## Splicing factor proline and glutamine rich (SFPQ) in Oryctolagus cuniculus

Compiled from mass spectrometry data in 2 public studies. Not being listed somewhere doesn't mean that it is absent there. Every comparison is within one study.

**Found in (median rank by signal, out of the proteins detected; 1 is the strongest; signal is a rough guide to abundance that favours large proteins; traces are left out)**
* heart left ventricle | #480 of 4300 (1 study)
* liver | #320 of 1100 (1 study)
* liver (Oryctolagus cuniculus with Rabbit haemorrhagic disease virus) | #330 of 1200 (1 study)